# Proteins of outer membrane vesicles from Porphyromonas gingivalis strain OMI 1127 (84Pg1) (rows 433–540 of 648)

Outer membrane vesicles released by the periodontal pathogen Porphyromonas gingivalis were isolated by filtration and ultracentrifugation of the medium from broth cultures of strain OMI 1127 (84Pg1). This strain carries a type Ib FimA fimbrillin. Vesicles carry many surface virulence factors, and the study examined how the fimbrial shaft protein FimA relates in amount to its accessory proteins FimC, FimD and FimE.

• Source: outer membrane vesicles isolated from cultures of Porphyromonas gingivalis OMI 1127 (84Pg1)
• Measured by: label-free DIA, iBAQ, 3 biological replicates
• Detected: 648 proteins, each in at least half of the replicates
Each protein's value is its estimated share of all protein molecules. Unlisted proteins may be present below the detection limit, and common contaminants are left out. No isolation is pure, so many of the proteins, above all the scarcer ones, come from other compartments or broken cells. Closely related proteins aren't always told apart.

{"rank": 433, "gene": "NY149_01750", "protein id": "A0AAE9X7K9", "description": "Septum formation initiator family protein", "share (ppm)": 19, "detected in": "3/3"}
{"rank": 434, "gene": "NY149_08440", "protein id": "A0AAE9X549", "description": "GLPGLI family protein", "share (ppm)": 19, "detected in": "3/3"}
{"rank": 435, "gene": "NY149_08850", "protein id": "A0AAE9X5A2", "description": "exo-alpha-sialidase", "share (ppm)": 18, "detected in": "3/3"}
{"rank": 436, "gene": "nifJ", "protein id": "A0AAE9XCE5", "description": "Pyruvate:ferredoxin (Flavodoxin) oxidoreductase", "share (ppm)": 18, "detected in": "3/3"}
{"rank": 437, "gene": "NY149_07050", "protein id": "A0AAF0BG19", "description": "Mpv17 / PMP22 family protein", "share (ppm)": 18, "detected in": "3/3"}
{"rank": 438, "gene": "NY149_03610", "protein id": "A0AAE9XFX8", "description": "proton-translocating NAD(P)(+) transhydrogenase", "share (ppm)": 18, "detected in": "3/3"}
{"rank": 439, "gene": "rplJ", "protein id": "A0A134DS23", "description": "Large ribosomal subunit protein uL10", "share (ppm)": 18, "detected in": "3/3"}
{"rank": 440, "gene": "rplS", "protein id": "A0A134DN45", "description": "Large ribosomal subunit protein bL19", "share (ppm)": 17, "detected in": "3/3"}
{"rank": 441, "gene": "NY149_00960", "protein id": "A0AAE9X728", "description": "AAA family ATPase", "share (ppm)": 17, "detected in": "3/3"}
{"rank": 442, "gene": "NY149_02340", "protein id": "A0AAE9X7K7", "description": "VWA domain-containing protein", "share (ppm)": 17, "detected in": "3/3"}
{"rank": 443, "gene": "NY149_07540", "protein id": "A0AAE9XK27", "description": "ABC transporter substrate-binding protein", "share (ppm)": 17, "detected in": "3/3"}
{"rank": 444, "gene": "panD", "protein id": "A0A134DQE1", "description": "Aspartate 1-decarboxylase", "share (ppm)": 17, "detected in": "3/3"}
{"rank": 445, "gene": "mce", "protein id": "A0AAE9XJC5", "description": "Methylmalonyl-CoA epimerase", "share (ppm)": 17, "detected in": "3/3"}
{"rank": 446, "gene": "NY149_04855", "protein id": "A0AAE9XCM4", "description": "O-antigen ligase family protein", "share (ppm)": 16, "detected in": "3/3"}
{"rank": 447, "gene": "NY149_09750", "protein id": "A0AAE9X7S8", "description": "NAD(P)H-dependent oxidoreductase", "share (ppm)": 16, "detected in": "3/3"}
{"rank": 448, "gene": "groL", "protein id": "A0AAF0BCM5", "description": "Chaperonin GroEL", "share (ppm)": 16, "detected in": "3/3"}
{"rank": 449, "gene": "mraY", "protein id": "A0AAF0BD02", "description": "Phospho-N-acetylmuramoyl-pentapeptide-transferase", "share (ppm)": 16, "detected in": "3/3"}
{"rank": 450, "gene": "rpsH", "protein id": "A0A134DR98", "description": "Small ribosomal subunit protein uS8", "share (ppm)": 16, "detected in": "3/3"}
{"rank": 451, "gene": "NY149_09805", "protein id": "A0AAF0BCY0", "description": "AMP-binding protein", "share (ppm)": 16, "detected in": "3/3"}
{"rank": 452, "gene": "NY149_05245", "protein id": "A0AAE9XBP0", "description": "Peptidoglycan DD-metalloendopeptidase family protein", "share (ppm)": 15, "detected in": "3/3"}
{"rank": 453, "gene": "NY149_01830", "protein id": "A0AAE9XA39", "description": "Integral membrane protein", "share (ppm)": 15, "detected in": "3/3"}
{"rank": 454, "gene": "NY149_09505", "protein id": "A0AAE9X5U6", "description": "Phosphatase PAP2 family protein", "share (ppm)": 15, "detected in": "3/3"}
{"rank": 455, "gene": "NY149_04455", "protein id": "A0AAE9XCI0", "description": "Uncharacterized protein", "share (ppm)": 15, "detected in": "3/3"}
{"rank": 456, "gene": "fsa", "protein id": "A0A1R4DX39", "description": "Probable transaldolase", "share (ppm)": 14, "detected in": "3/3"}
{"rank": 457, "gene": "proS", "protein id": "A0AAF0BEN0", "description": "Proline--tRNA ligase", "share (ppm)": 14, "detected in": "2/3"}
{"rank": 458, "gene": "NY149_09540", "protein id": "A0AAF0BDE2", "description": "Serine palmitoyltransferase", "share (ppm)": 14, "detected in": "3/3"}
{"rank": 459, "gene": "kbl", "protein id": "A0AAE9XB67", "description": "2-amino-3-ketobutyrate coenzyme A ligase", "share (ppm)": 14, "detected in": "3/3"}
{"rank": 460, "gene": "NY149_01050", "protein id": "A0AAF0BC97", "description": "Nucleotidyltransferase", "share (ppm)": 14, "detected in": "3/3"}
{"rank": 461, "gene": "NY149_04090", "protein id": "A0AAF0BF74", "description": "Transporter substrate-binding domain-containing protein", "share (ppm)": 14, "detected in": "3/3"}
{"rank": 462, "gene": "tpiA", "protein id": "A0AAE9X5Q8", "description": "Triosephosphate isomerase", "share (ppm)": 14, "detected in": "3/3"}
{"rank": 463, "gene": "rpmB", "protein id": "A0A134DR52", "description": "Large ribosomal subunit protein bL28", "share (ppm)": 14, "detected in": "3/3"}
{"rank": 464, "gene": "asnS", "protein id": "A0A134DQE9", "description": "Asparagine--tRNA ligase", "share (ppm)": 13, "detected in": "3/3"}
{"rank": 465, "gene": "rplX", "protein id": "A0AAE9XFA2", "description": "Large ribosomal subunit protein uL24", "share (ppm)": 13, "detected in": "3/3"}
{"rank": 466, "gene": "NY149_01730", "protein id": "A0AAE9X930", "description": "GH92 family glycosyl hydrolase", "share (ppm)": 13, "detected in": "3/3"}
{"rank": 467, "gene": "NY149_00085", "protein id": "A0AAE9XDR1", "description": "DUF5686 family protein", "share (ppm)": 13, "detected in": "3/3"}
{"rank": 468, "gene": "NY149_10310", "protein id": "A0AAE9X643", "description": "DUF4252 domain-containing protein", "share (ppm)": 13, "detected in": "3/3"}
{"rank": 469, "gene": "NY149_07820", "protein id": "A0AAF0B7R9", "description": "Probable peptidoglycan glycosyltransferase FtsW", "share (ppm)": 13, "detected in": "3/3"}
{"rank": 470, "gene": "NY149_01450", "protein id": "A0AAF0BES3", "description": "Uncharacterized protein", "share (ppm)": 13, "detected in": "3/3"}
{"rank": 471, "gene": "NY149_09065", "protein id": "A0AAF0BDB6", "description": "Uncharacterized protein", "share (ppm)": 13, "detected in": "3/3"}
{"rank": 472, "gene": "NY149_07160", "protein id": "A0A134DP54", "description": "Nitroreductase family protein", "share (ppm)": 13, "detected in": "3/3"}
{"rank": 473, "gene": "NY149_11205", "protein id": "A0AAE9X6V4", "description": "CDP-alcohol phosphatidyltransferase family protein", "share (ppm)": 13, "detected in": "3/3"}
{"rank": 474, "gene": "NY149_04410", "protein id": "A0AAF0BF91", "description": "Cyclohex-1-ene-1-carbonyl-CoA dehydrogenase", "share (ppm)": 13, "detected in": "3/3"}
{"rank": 475, "gene": "NY149_09380", "protein id": "A0AAF0B7Z7", "description": "transketolase", "share (ppm)": 12, "detected in": "3/3"}
{"rank": 476, "gene": "NY149_02750", "protein id": "A0AAF0BE75", "description": "Conjugal transfer protein TraO", "share (ppm)": 12, "detected in": "3/3"}
{"rank": 477, "gene": "mreB", "protein id": "A0A134DQR1", "description": "Cell shape-determining protein MreB", "share (ppm)": 12, "detected in": "3/3"}
{"rank": 478, "gene": "NY149_05010", "protein id": "A0AAE9X8A0", "description": "Acetyl-CoA hydrolase/transferase family protein", "share (ppm)": 12, "detected in": "3/3"}
{"rank": 479, "gene": "NY149_09470", "protein id": "A0AAF0BE52", "description": "Redoxin domain-containing protein", "share (ppm)": 12, "detected in": "3/3"}
{"rank": 480, "gene": "NY149_07355", "protein id": "A0AAF0B7P1", "description": "Acetyl-CoA hydrolase/transferase C-terminal domain-containing protein", "share (ppm)": 12, "detected in": "3/3"}
{"rank": 481, "gene": "hutU", "protein id": "A0AAE9XAI4", "description": "Urocanate hydratase", "share (ppm)": 12, "detected in": "3/3"}
{"rank": 482, "gene": "NY149_08810", "protein id": "A0AAE9X636", "description": "TPM domain-containing protein", "share (ppm)": 12, "detected in": "3/3"}
{"rank": 483, "gene": "NY149_05350", "protein id": "A0AAE9XCT5", "description": "Elongation factor G", "share (ppm)": 11, "detected in": "3/3"}
{"rank": 484, "gene": "pgk", "protein id": "A0AAE9X6V6", "description": "Phosphoglycerate kinase", "share (ppm)": 11, "detected in": "3/3"}
{"rank": 485, "gene": "megL", "protein id": "A0AAE9X5A4", "description": "L-methionine gamma-lyase", "share (ppm)": 11, "detected in": "3/3"}
{"rank": 486, "gene": "NY149_03255", "protein id": "A0AAE9XGJ3", "description": "Nitronate monooxygenase", "share (ppm)": 11, "detected in": "3/3"}
{"rank": 487, "gene": "folD", "protein id": "A0AAE9X7W8", "description": "Bifunctional protein FolD", "share (ppm)": 10, "detected in": "3/3"}
{"rank": 488, "gene": "NY149_02295", "protein id": "A0AAE9X727", "description": "HDIG domain-containing protein", "share (ppm)": 10, "detected in": "3/3"}
{"rank": 489, "gene": "NY149_08155", "protein id": "A0AAE9X9T9", "description": "Nucleoside recognition domain-containing protein", "share (ppm)": 10, "detected in": "3/3"}
{"rank": 490, "gene": "rplY", "protein id": "A0AAE9XA69", "description": "Large ribosomal subunit protein bL25", "share (ppm)": 9.8, "detected in": "3/3"}
{"rank": 491, "gene": "NY149_09255", "protein id": "A0AAE9XCW3", "description": "Tetratricopeptide repeat protein", "share (ppm)": 9.7, "detected in": "3/3"}
{"rank": 492, "gene": "NY149_05475", "protein id": "A0AAE9X873", "description": "GH92 family glycosyl hydrolase", "share (ppm)": 9.5, "detected in": "3/3"}
{"rank": 493, "gene": "rplU", "protein id": "A0AAE9XD25", "description": "Large ribosomal subunit protein bL21", "share (ppm)": 9.5, "detected in": "3/3"}
{"rank": 494, "gene": "tsf", "protein id": "A0A1R4DSH1", "description": "Elongation factor Ts", "share (ppm)": 9.5, "detected in": "3/3"}
{"rank": 495, "gene": "NY149_04415", "protein id": "A0AAF0BE07", "description": "Protein FixA", "share (ppm)": 9.3, "detected in": "3/3"}
{"rank": 496, "gene": "rplI", "protein id": "A0AAF0B7R4", "description": "Large ribosomal subunit protein bL9", "share (ppm)": 9.3, "detected in": "3/3"}
{"rank": 497, "gene": "NY149_05410", "protein id": "A0AAE9XA98", "description": "Polyprenol monophosphomannose synthase", "share (ppm)": 9.2, "detected in": "3/3"}
{"rank": 498, "gene": "secA", "protein id": "A0AAE9X763", "description": "Protein translocase subunit SecA", "share (ppm)": 9.2, "detected in": "3/3"}
{"rank": 499, "gene": "NY149_03860", "protein id": "A0AAE9X7W6", "description": "DUF1015 domain-containing protein", "share (ppm)": 9.2, "detected in": "3/3"}
{"rank": 500, "gene": "NY149_07885", "protein id": "A0AAE9XBP6", "description": "Transporter", "share (ppm)": 9.1, "detected in": "3/3"}
{"rank": 501, "gene": "rplK", "protein id": "A0A1R4DU32", "description": "Large ribosomal subunit protein uL11", "share (ppm)": 9, "detected in": "3/3"}
{"rank": 502, "gene": "NY149_04975", "protein id": "A0AAF0BFC0", "description": "DUF6850 domain-containing protein", "share (ppm)": 8.8, "detected in": "3/3"}
{"rank": 503, "gene": "NY149_08965", "protein id": "A0A134DRT0", "description": "Cyclodeaminase/cyclohydrolase family protein", "share (ppm)": 8.6, "detected in": "3/3"}
{"rank": 504, "gene": "fabG", "protein id": "A0AAE9X9W7", "description": "3-oxoacyl-[acyl-carrier-protein] reductase", "share (ppm)": 8.5, "detected in": "3/3"}
{"rank": 505, "gene": "NY149_03690", "protein id": "A0AAE9XF15", "description": "Uncharacterized protein", "share (ppm)": 8.4, "detected in": "3/3"}
{"rank": 506, "gene": "rpsA", "protein id": "Q9X6Q9", "description": "Small ribosomal subunit protein bS1", "share (ppm)": 8.2, "detected in": "3/3"}
{"rank": 507, "gene": "rpsD", "protein id": "A0A134DRA4", "description": "Small ribosomal subunit protein uS4", "share (ppm)": 8.2, "detected in": "3/3"}
{"rank": 508, "gene": "eno", "protein id": "A0AAF0B818", "description": "Enolase", "share (ppm)": 8.2, "detected in": "3/3"}
{"rank": 509, "gene": "NY149_00030", "protein id": "A0AAE9X6Z0", "description": "Multidrug export protein MepA", "share (ppm)": 8, "detected in": "3/3"}
{"rank": 510, "gene": "ablA", "protein id": "A0A134DPA5", "description": "L-lysine 2,3-aminomutase", "share (ppm)": 7.7, "detected in": "3/3"}
{"rank": 511, "gene": "NY149_07470", "protein id": "A0AAE9X8I8", "description": "beta-galactosidase", "share (ppm)": 7.7, "detected in": "3/3"}
{"rank": 512, "gene": "fabF", "protein id": "A0AAF0B801", "description": "3-oxoacyl-[acyl-carrier-protein] synthase 2", "share (ppm)": 7.7, "detected in": "3/3"}
{"rank": 513, "gene": "NY149_03725", "protein id": "A0AAE9X8H5", "description": "CapA family protein", "share (ppm)": 7.6, "detected in": "3/3"}
{"rank": 514, "gene": "hutI", "protein id": "A0AAE9X8D7", "description": "Imidazolonepropionase", "share (ppm)": 7.6, "detected in": "3/3"}
{"rank": 515, "gene": "NY149_07940", "protein id": "A0A134DNV8", "description": "AAA family ATPase", "share (ppm)": 7.6, "detected in": "3/3"}
{"rank": 516, "gene": "NY149_07430", "protein id": "A0AAF0B7P6", "description": "Indolepyruvate oxidoreductase subunit IorA", "share (ppm)": 7.6, "detected in": "3/3"}
{"rank": 517, "gene": "NY149_09385", "protein id": "A0AAF0BBP2", "description": "Alpha-L-fucosidase", "share (ppm)": 7.5, "detected in": "3/3"}
{"rank": 518, "gene": "mltG", "protein id": "A0AAE9X6U5", "description": "Endolytic murein transglycosylase", "share (ppm)": 7.3, "detected in": "3/3"}
{"rank": 519, "gene": "NY149_09900", "protein id": "A0AAE9XD52", "description": "Phosphate transporter", "share (ppm)": 7, "detected in": "3/3"}
{"rank": 520, "gene": "fabZ", "protein id": "A0AAF0B878", "description": "Multifunctional fusion protein", "share (ppm)": 6.8, "detected in": "3/3"}
{"rank": 521, "gene": "NY149_09650", "protein id": "A0AAE9XEP4", "description": "histidine kinase", "share (ppm)": 6.7, "detected in": "3/3"}
{"rank": 522, "gene": "NY149_07845", "protein id": "A0AAE9XE48", "description": "FtsL-like putative cell division protein", "share (ppm)": 6.7, "detected in": "3/3"}
{"rank": 523, "gene": "NY149_07130", "protein id": "A0AAE9XC51", "description": "C40 family peptidase", "share (ppm)": 6.7, "detected in": "3/3"}
{"rank": 524, "gene": "NY149_05045", "protein id": "A0AAF0BEM2", "description": "DUF2807 domain-containing protein", "share (ppm)": 6.6, "detected in": "3/3"}
{"rank": 525, "gene": "NY149_04545", "protein id": "A0AAE9X8S5", "description": "Sodium:solute symporter", "share (ppm)": 6.6, "detected in": "3/3"}
{"rank": 526, "gene": "rplF", "protein id": "A0AAF0BEE7", "description": "Large ribosomal subunit protein uL6", "share (ppm)": 6.5, "detected in": "3/3"}
{"rank": 527, "gene": "queA", "protein id": "A0AAF0BCJ4", "description": "S-adenosylmethionine:tRNA ribosyltransferase-isomerase", "share (ppm)": 6.4, "detected in": "3/3"}
{"rank": 528, "gene": "fhs", "protein id": "A0A134DP65", "description": "Formate--tetrahydrofolate ligase", "share (ppm)": 6.4, "detected in": "3/3"}
{"rank": 529, "gene": "NY149_02335", "protein id": "A0AAE9X7V2", "description": "VWA domain-containing protein", "share (ppm)": 6.4, "detected in": "3/3"}
{"rank": 530, "gene": "prs", "protein id": "A0A2D2NRL0", "description": "Ribose-phosphate pyrophosphokinase", "share (ppm)": 6.2, "detected in": "3/3"}
{"rank": 531, "gene": "NY149_08230", "protein id": "A0AAE9X9U9", "description": "Oligosaccharide flippase family protein", "share (ppm)": 6.2, "detected in": "3/3"}
{"rank": 532, "gene": "rpsL", "protein id": "A0A134DR77", "description": "Small ribosomal subunit protein uS12", "share (ppm)": 6.2, "detected in": "3/3"}
{"rank": 533, "gene": "NY149_00935", "protein id": "A0AAE9X8T6", "description": "Cytosol non-specific dipeptidase", "share (ppm)": 5.8, "detected in": "3/3"}
{"rank": 534, "gene": "NY149_04065", "protein id": "A0AAE9X8L5", "description": "NAD-dependent epimerase/dehydratase family protein", "share (ppm)": 5.7, "detected in": "3/3"}
{"rank": 535, "gene": "NY149_09550", "protein id": "A0AAF0BCW6", "description": "Glycosyltransferase family 87 protein", "share (ppm)": 5.7, "detected in": "3/3"}
{"rank": 536, "gene": "NY149_10680", "protein id": "A0AAF0B863", "description": "Phospho-sugar mutase", "share (ppm)": 5.6, "detected in": "3/3"}
{"rank": 537, "gene": "efp", "protein id": "A0A1R4ADT8", "description": "Elongation factor P", "share (ppm)": 5.4, "detected in": "3/3"}
{"rank": 538, "gene": "NY149_07165", "protein id": "A0A134DP15", "description": "Riboflavin synthase", "share (ppm)": 5.4, "detected in": "3/3"}
{"rank": 539, "gene": "NY149_01705", "protein id": "A0AAF0BDH5", "description": "ABC transporter ATP-binding protein", "share (ppm)": 5.3, "detected in": "3/3"}
{"rank": 540, "gene": "rplN", "protein id": "A0A134DR86", "description": "Large ribosomal subunit protein uL14", "share (ppm)": 5.3, "detected in": "3/3"}